== MDH2 Malate dehydrogenase, mitochondrial, Macaca fascicularis [Q4R568] ==

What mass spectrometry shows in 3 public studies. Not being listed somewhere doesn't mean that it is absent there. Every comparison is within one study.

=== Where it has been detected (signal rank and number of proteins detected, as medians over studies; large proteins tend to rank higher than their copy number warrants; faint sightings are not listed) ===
- spinal cord; #72 of 5200 (1 study)
- sperm; #41 of 1500 (1 study)
- cerebral cortex; #100 of 5300 (1 study)

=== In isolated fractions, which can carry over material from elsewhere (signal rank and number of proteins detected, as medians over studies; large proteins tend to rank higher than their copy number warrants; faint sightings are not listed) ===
- cerebral cortex, synaptosomes; #1 of 7900 (1 study)